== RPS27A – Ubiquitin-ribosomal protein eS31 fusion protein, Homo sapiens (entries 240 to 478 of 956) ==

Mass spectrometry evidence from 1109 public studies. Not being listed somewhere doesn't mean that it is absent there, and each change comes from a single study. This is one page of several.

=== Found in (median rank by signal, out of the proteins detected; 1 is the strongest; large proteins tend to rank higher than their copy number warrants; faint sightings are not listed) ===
  RS4;11 cells  no. 86 of 5800 (1 study)
  left ventricle myocardium  no. 60 of 2800 (1 study)
  WM-266-4 cells  no. 56 of 2500 (1 study)
  OCI-AML5 cells  no. 87 of 5900 (1 study)
  UT-7 cells  no. 87 of 5900 (1 study)
  SIG-M5 cells  no. 87 of 5800 (1 study)
  JSQ-3 cells  no. 65 of 3300 (1 study)
  bile duct  no. 60 of 2800 (2 studies, 52 to 69)
  AMO-1 cells  no. 84 of 5300 (1 study)
  iPSC-derived midbrain progenitor cells  no. 96 of 6700 (1 study)
  foreskin fibroblasts  no. 65 of 3000 (3 studies, 13 to 190)
  OPM-2 cells  no. 110 of 8100 (1 study)
  thoracic aorta  no. 99 of 6800 (1 study)
  A549 cells (Homo sapiens with Simian adenovirus Y25 with Severe acute respiratory syndrome coronavirus 2)  no. 96 of 6400 (1 study)
  Panc 10.05 cells  no. 89 of 5500 (1 study)
  kidney  no. 72 of 3600 (4 studies, 14 to 500)
  MM6 cells  no. 93 of 5900 (1 study)
  MRC-5 cells (Homo sapiens with Simian adenovirus Y25 with Severe acute respiratory syndrome coronavirus 2)  no. 93 of 5900 (1 study)
  ME-1 cells  no. 92 of 5800 (1 study)
  HFF-1 cells (Homo sapiens with Monkeypox virus)  no. 68 of 3000 (1 study)
  gastric cancer cell lines  no. 110 of 7500 (1 study)
  prostate cancer cells  no. 110 of 8400 (2 studies, 31 to 200)
  Ewing sarcoma cells  no. 110 of 7300 (1 study)
  UPMM3 cells  no. 71 of 3200 (1 study)
  K029A cells  no. 100 of 6600 (1 study)
  LUHMES cells  no. 87 of 4700 (2 studies, 33 to 140)
  PLB-985 cells  no. 98 of 5900 (1 study)
  MRC-5 cells  no. 77 of 3600 (2 studies, 51 to 100)
  EOL-1 cells  no. 99 of 5900 (1 study)
  bone marrow mesenchymal stromal cells  no. 99 of 5800 (1 study)
  hepatocytes  no. 78 of 3500 (3 studies, 47 to 130)
  OE19 cells  no. 75 of 3200 (1 study)
  CD4+CCR6+ T cells  no. 93 of 5000 (1 study)
  LS174T cells  no. 100 of 6000 (1 study)
  HEK293T cells (Homo sapiens with Human immunodeficiency virus 1)  no. 40 of 890 (1 study)
  pancreatic stroma  no. 60 of 2000 (1 study)
  SK-N-BE(2)-C cells  no. 92 of 4700 (1 study)
  bile  no. 60 of 2000 (2 studies, 53 to 68)
  RPMI-8226 cells  no. 94 of 4900 (3 studies, 10 to 180)
  UPMD2 cells  no. 76 of 3200 (1 study)
  LP-1 cells  no. 120 of 8100 (1 study)
  kidney tubular epithelial cells  no. 130 of 9200 (1 study)
  brown adipocytes  no. 75 of 3100 (1 study)
  municipal wastewater influent (microbial community with Homo sapiens)  no. 130 of 9000 (1 study)
  anterior lens capsule  no. 100 of 5500 (1 study)
  A549 cells (Homo sapiens with Influenza B virus)  no. 100 of 5300 (1 study)
  U251 cells  no. 110 of 6600 (2 studies, 40 to 180)
  MM.1S cells  no. 100 of 5600 (6 studies, 39 to 460)
  skeletal muscle fibers  no. 64 of 2100 (6 studies, 35 to 160)
  blood neutrophils  no. 89 of 4100 (5 studies, 21 to 2800)
  air-liquid interface bronchial epithelial cultures (Homo sapiens with Rhinovirus C)  no. 61 of 1900 (1 study)
  KM12SM cells  no. 120 of 6700 (1 study)
  T cells  no. 92 of 4200 (4 studies, 9 to 200)
  cartilage chondrocytes  no. 79 of 3100 (1 study)
  Mono-Mac-6 cells  no. 110 of 6000 (1 study)
  N/TERT keratinocytes  no. 99 of 4700 (1 study)
  UPMM2 cells  no. 80 of 3000 (1 study)
  memory T cells  no. 110 of 5500 (1 study)
  podocytes  no. 79 of 2900 (1 study)
  breast  no. 120 of 6600 (2 studies, 83 to 160)
  NCI-H292 cells  no. 67 of 2000 (1 study)
  synovial fibroblasts  no. 84 of 3200 (2 studies, 81 to 87)
  CD4+ T cells  no. 130 of 7700 (3 studies, 64 to 2000)
  T24 cells  no. 110 of 5700 (3 studies, 24 to 250)
  A549 cells  no. 120 of 6500 (24 studies, middle half 47 to 220)
  coronary artery smooth muscle cells  no. 91 of 3600 (2 studies, 62 to 120)
  adrenal gland  no. 110 of 4900 (2 studies, 30 to 180)
  synovial membrane  no. 130 of 7000 (1 study)
  SCC61 cells  no. 88 of 3300 (1 study)
  glomeruli  no. 32 of 430 (3 studies, 7 to 42)
  OCI-AML3 cells  no. 100 of 4300 (3 studies, 10 to 630)
  sperm  no. 79 of 2600 (5 studies, 12 to 320)
  cardiac organoids  no. 90 of 3400 (1 study)
  embryonic stem cells  no. 130 of 7200 (5 studies, 20 to 160)
  Huh7 cells  no. 120 of 6300 (12 studies, middle half 46 to 680)
  iPSC-derived astrocytes (Homo sapiens with JC polyomavirus)  no. 140 of 7600 (1 study)
  skin  no. 76 of 2300 (10 studies, middle half 54 to 220)
  SK-OV-3 cells  no. 100 of 3900 (3 studies, 35 to 410)
  induced pluripotent stem cells  no. 130 of 7000 (18 studies, middle half 42 to 320)
  colon  no. 96 of 3500 (6 studies, 18 to 380)
  granulosa cells  no. 120 of 5200 (2 studies, 14 to 220)
  kidney tubules  no. 120 of 5000 (1 study)
  SEM cells  no. 150 of 8100 (1 study)
  BT12 cells  no. 81 of 2400 (1 study)
  intestine  no. 85 of 2600 (1 study)
  brain microvascular endothelial cells  no. 120 of 4900 (5 studies, 15 to 220)
  BJ-5ta cells  no. 140 of 6400 (1 study)
  HaCaT cells  no. 110 of 3900 (7 studies, 22 to 540)
  HEL92.1.7 cells  no. 130 of 5800 (1 study)
  PL-21 cells  no. 130 of 5700 (1 study)
  astrocytes  no. 110 of 4000 (3 studies, 70 to 870)
  SeAx cells  no. 100 of 3500 (1 study)
  LM2 cells  no. 150 of 7400 (1 study)
  liver  no. 120 of 4700 (16 studies, middle half 74 to 170)
  EGI-1 cells  no. 140 of 5800 (1 study)
  Huh7 cells (Homo sapiens with Zika virus)  no. 76 of 1800 (1 study)
  hair shaft  no. 38 of 440 (1 study)
  HFFF2 cells (Homo sapiens with Human betaherpesvirus 5)  no. 150 of 6800 (1 study)
  left ventricle  no. 130 of 5300 (4 studies, 54 to 180)
  HCT116 cells  no. 140 of 6000 (20 studies, middle half 53 to 320)
  hCMEC/D3 cells  no. 140 of 5500 (2 studies, 23 to 260)
  KM12 cells  no. 160 of 6700 (1 study)
  fibroblasts (Homo sapiens with Murine respirovirus)  no. 170 of 7300 (1 study)
  macrophages  no. 120 of 3600 (2 studies, 90 to 140)
  glomerulus  no. 70 of 1200 (2 studies, 44 to 95)
  Huh7 cells (Homo sapiens with Dengue virus)  no. 85 of 1800 (1 study)
  umbilical vein endothelial cells  no. 150 of 5400 (5 studies, 16 to 270)
  BeWo b30 cells  no. 130 of 4000 (1 study)
  peripheral blood leukemia cells  no. 150 of 5700 (2 studies)
  SUIT-2.028 cells  no. 84 of 1700 (1 study)
  iPSC-derived cardioids  no. 140 of 4600 (1 study)
  visceral adipose tissue  no. 100 of 2500 (1 study)
  low-density neutrophils  no. 120 of 3200 (1 study)
  MD55A3 cells  no. 180 of 7700 (1 study)
  fibroblasts  no. 170 of 6800 (5 studies, 46 to 4700)
  BPH1 cells  no. 83 of 1600 (1 study)
  embryoid bodies  no. 180 of 7200 (1 study)
  OE33 cells  no. 150 of 4600 (2 studies, 37 to 260)
  HCT-15 cells  no. 170 of 5900 (2 studies, 150 to 180)
  KM12C cells  no. 180 of 6800 (1 study)
  Huh7 cells (Homo sapiens with Poliovirus)  no. 92 of 1800 (1 study)
  liver microtissues  no. 79 of 1300 (1 study)
  pancreatic cancer cells  no. 180 of 7000 (2 studies, 32 to 330)
  dental pulp stem cells  no. 140 of 4400 (1 study)
  neural progenitor cells  no. 170 of 5700 (5 studies, 92 to 780)
  HK-2 cells  no. 150 of 4600 (2 studies, 22 to 280)
  Ewing sarcoma xenograft tumors (Homo sapiens with Mus musculus)  no. 160 of 5600 (1 study)
  luminal progenitor cells  no. 170 of 5800 (1 study)
  renal proximal tubular epithelial cells  no. 190 of 7500 (1 study)
  bone marrow plasma cells  no. 160 of 4900 (2 studies, 51 to 260)
  RD cells  no. 200 of 7700 (2 studies, 11 to 380)
  Patu-T cells  no. 120 of 2800 (1 study)
  esophagus  no. 140 of 4000 (4 studies, 23 to 350)
  HSC-6 cells  no. 130 of 3200 (1 study)
  GSC456 glioblastoma stem cells  no. 190 of 7000 (1 study)
  renal proximal tubular epithelial cells (Homo sapiens with BK polyomavirus)  no. 200 of 7500 (1 study)
  HFFF2 cells  no. 190 of 6700 (1 study)
  colorectal cancer organoids  no. 160 of 4600 (4 studies, 93 to 410)
  pancreas  no. 120 of 2600 (4 studies, 10 to 160)
  cancer cell lines  no. 200 of 6900 (2 studies, 160 to 230)
  BE(2)-C cells  no. 180 of 5400 (2 studies, 140 to 210)
  HCCLM3 cells  no. 180 of 5800 (1 study)
  carotid atherosclerotic plaque  no. 160 of 4400 (1 study)
  SNU-423 cells  no. 200 of 6600 (1 study)
  urothelial cells  no. 210 of 7500 (1 study)
  urothelial cells (Homo sapiens with BK polyomavirus)  no. 220 of 7500 (1 study)
  muscle-tendon tissue  no. 140 of 3000 (1 study)
  ovary  no. 150 of 3600 (2 studies, 94 to 210)
  BJ fibroblasts  no. 130 of 2500 (1 study)
  DAOY cells  no. 200 of 5900 (2 studies, 75 to 320)
  skeletal muscle  no. 120 of 2000 (14 studies, middle half 92 to 160)
  SCC-25 cells  no. 150 of 3300 (1 study)
  cancer-associated fibroblasts  no. 220 of 6700 (2 studies, 130 to 310)
  lens  no. 84 of 980 (1 study)
  dentate gyrus  no. 190 of 4900 (1 study)
  HK-2 cells (Homo sapiens with Severe acute respiratory syndrome coronavirus 2)  no. 180 of 4300 (1 study)
  tubulointerstitium  no. 97 of 1300 (1 study)
  SK-N-SH cells (Homo sapiens with Severe acute respiratory syndrome coronavirus 2)  no. 180 of 4600 (1 study)
  lung tumor  no. 190 of 4700 (5 studies, 58 to 2900)
  blood platelets  no. 150 of 3000 (2 studies, 93 to 210)
  SGBS preadipocytes  no. 140 of 2600 (1 study)
  GP2d cells  no. 220 of 6200 (1 study)
  olfactory neuroepithelial cells  no. 160 of 2900 (1 study)
  heart  no. 150 of 2800 (5 studies, 37 to 860)
  craniopharyngioma  no. 180 of 3600 (1 study)
  Hep3B2.1-7 cells  no. 240 of 6600 (1 study)
  SU.86.86 cells  no. 270 of 7900 (1 study)
  hTERT RPE-1 cells  no. 260 of 7100 (3 studies, 43 to 3500)
  primary hepatocytes  no. 220 of 4900 (3 studies, 81 to 440)
  ReN-derived astrocytes  no. 150 of 2300 (1 study)
  UM-UC-3 cells  no. 200 of 4100 (2 studies, 89 to 310)
  midbrain organoids  no. 250 of 6300 (1 study)
  bone marrow mesenchymal stem cells  no. 240 of 5500 (2 studies, 77 to 400)
  lymph node perfusate  no. 120 of 1500 (1 study)
  monocytes  no. 190 of 3400 (2 studies, 110 to 270)
  feces (microbial community with Homo sapiens)  no. 180 of 3000 (1 study)
  NCI-H1568 cells  no. 270 of 7200 (1 study)
  sonicate fluid  no. 170 of 2700 (1 study)
  naive pluripotent stem cells  no. 220 of 4300 (1 study)
  RPE-1 cells  no. 120 of 1300 (3 studies, 33 to 160)
  cardiac microtissue  no. 190 of 3300 (1 study)
  ARPE-19 cells  no. 270 of 6600 (2 studies, 260 to 290)
  acute myeloid leukemia cells  no. 220 of 4300 (1 study)
  C-33 A cells  no. 130 of 1400 (1 study)
  tear fluid  no. 190 of 3100 (4 studies, 170 to 230)
  iPSC-derived retinal pigment epithelium  no. 300 of 7600 (1 study)
  HAP1 cells  no. 300 of 7000 (9 studies, middle half 25 to 2000)
  MCF7-TR cells  no. 200 of 3100 (1 study)
  HaCaT cells (Homo sapiens with Human alphaherpesvirus 1)  no. 280 of 5800 (1 study)
  peripheral blood mononuclear cells  no. 290 of 6300 (3 studies, 10 to 300)
  brainstem organoids  no. 200 of 3000 (1 study)
  T-ALL cells  no. 250 of 4800 (2 studies, 120 to 390)
  HEK293T cells (Homo sapiens with Human immunodeficiency virus 2)  no. 110 of 810 (1 study)
  A549-hACE2 cells  no. 310 of 6700 (1 study)
  brain  no. 250 of 4500 (2 studies, 55 to 450)
  RD cells (Homo sapiens with Enterovirus A71)  no. 190 of 2600 (1 study)
  SiHa cells  no. 140 of 1400 (1 study)
  cerebral organoids  no. 220 of 3400 (3 studies, 200 to 600)
  T2 cells  no. 270 of 4700 (1 study)
  leukocytes  no. 120 of 880 (1 study)
  sural nerve  no. 120 of 920 (1 study)
  cortical neurons  no. 180 of 2200 (1 study)
  infrarenal aorta  no. 190 of 2300 (1 study)
  dorsolateral prefrontal cortex  no. 210 of 2800 (1 study)
  pancreatic cancer cell lines  no. 240 of 3500 (1 study)
  H292 cells  no. 170 of 1700 (1 study)
  NCI-H23 cells  no. 320 of 6100 (2 studies, 230 to 410)
  Caco-2 cells  no. 320 of 6000 (4 studies, 27 to 2000)
  786-O cells  no. 170 of 1600 (3 studies, 75 to 360)
  fibroblasts (Homo sapiens with human cytomegalovirus)  no. 340 of 6600 (1 study)
  placenta barrier model  no. 360 of 7000 (1 study)
  KYSE-270 cells  no. 380 of 8300 (1 study)
  cervix  no. 91 of 460 (1 study)
  epidermis  no. 140 of 1000 (3 studies, 120 to 140)
  H9 embryonic stem cells  no. 290 of 4600 (1 study)
  AML cells  no. 310 of 5200 (2 studies, 5 to 620)
  Caco-2 cells (Homo sapiens with Severe acute respiratory syndrome coronavirus 2)  no. 320 of 5200 (3 studies, 180 to 490)
  MOLT-4 cells  no. 310 of 5000 (1 study)
  meibomian gland carcinoma cells  no. 270 of 3800 (1 study)
  ascending colon  no. 210 of 2300 (1 study)
  OCI-AML2 cells  no. 320 of 5200 (2 studies, 83 to 560)
  appendix  no. 200 of 2000 (1 study)
  MDA-MB-436 cells  no. 190 of 1600 (1 study)
  white matter  no. 280 of 3600 (3 studies, 37 to 320)
  organotypic epidermis  no. 380 of 6700 (1 study)
  CD34+ hematopoietic stem/progenitor cells  no. 400 of 7000 (1 study)
  A-498 cells  no. 410 of 7400 (1 study)
  Kasumi-1 cells  no. 320 of 4500 (3 studies, 80 to 840)
  A549-hACE2 cells (Homo sapiens with Severe acute respiratory syndrome coronavirus 2)  no. 390 of 6700 (1 study)
  D283 Med cells  no. 480 of 9600 (1 study)
  thyroid  no. 220 of 1900 (3 studies, 53 to 520)
  giant cell tumor of bone cells  no. 420 of 7000 (1 study)
  dermis  no. 210 of 1800 (2 studies, 37 to 390)
  osteosarcoma cells  no. 420 of 7100 (1 study)
  bronchoalveolar lavage fluid  no. 230 of 2000 (3 studies, 140 to 260)
  iPSC-derived cortical neurons  no. 380 of 5500 (2 studies, 18 to 740)
  mural thrombus  no. 210 of 1700 (1 study)
  skin fibroblasts  no. 360 of 4700 (4 studies, 150 to 1000)
  meningioma  no. 210 of 1600 (2 studies, 100 to 310)